Drosophila melanogaster Mdh1, Malate dehydrogenase

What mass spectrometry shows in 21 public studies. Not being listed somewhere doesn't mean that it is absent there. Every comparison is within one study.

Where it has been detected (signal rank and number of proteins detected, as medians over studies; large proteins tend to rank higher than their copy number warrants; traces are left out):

prepupa: rank 51 of 6900 (1 study)
embryo: rank 51 of 1600 (1 study)
larva: rank 100 of 5100 (2 studies, 92 to 110)
head: rank 150 of 5300 (3 studies, 77 to 170)
whole body: rank 140 of 3100 (3 studies, 100 to 210)
midgut: rank 200 of 1400 (3 studies, 160 to 230)
flight muscle: rank 320 of 2200 (1 study)
testis: rank 510 of 5700 (1 study)
S2R+ cells: rank 550 of 4200 (1 study)
female reproductive tract: rank 360 of 1700 (1 study)
male accessory gland: rank 370 of 1500 (1 study)
S2 cells (Drosophila melanogaster with Cricket paralysis virus): rank 360 of 1400 (1 study)
S2 cells: rank 470 of 1400 (1 study)
trachea: rank 480 of 700 (1 study)

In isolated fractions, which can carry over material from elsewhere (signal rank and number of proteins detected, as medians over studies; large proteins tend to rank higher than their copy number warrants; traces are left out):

brain, mitochondria: rank 94 of 2000 (1 study)
L2-4 cells, cytoplasm: rank 210 of 3300 (1 study)
L2-4 cells, membranes: rank 300 of 3900 (1 study)
L2-4 cells, soluble nuclear extract: rank 410 of 3800 (1 study)
L2-4 cells, chromatin: rank 520 of 3400 (1 study)

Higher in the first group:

P. entomophila infection (6 h) vs uninfected — dissected guts of adult male Drosophila melanogaster — 1.9× (n=5)
P. entomophila infection (16 h) vs uninfected — dissected guts of adult male Drosophila melanogaster — 2.6× (n=5)
P. entomophila infection (16 h) vs uninfected — dissected guts of adult female Drosophila melanogaster — 2.9× (n=5)

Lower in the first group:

POLγ exonuclease-deficient mtDNA mutator vs tamas wild-type control — fat body of third instar Drosophila melanogaster larvae — 1.6× (n=4)

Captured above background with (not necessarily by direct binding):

ER BirA*G3-ER vs cytosolic V5-TurboID labeling — NeutrAvidin pull-downs of biotinylated proteins from fat body of Drosophila melanogaster larvae 6 h after wing imaginal disc ablation — 2.4× (n=3)
Golgi Mgat2-TurboID vs cytosolic V5-TurboID labeling — NeutrAvidin pull-downs of biotinylated proteins from fat body of Drosophila melanogaster larvae 0 h after wing imaginal disc ablation — 2.1× (n=3)

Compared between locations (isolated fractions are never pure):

jump muscle vs flight muscle — Drosophila melanogaster — 1.9× lower (n=2)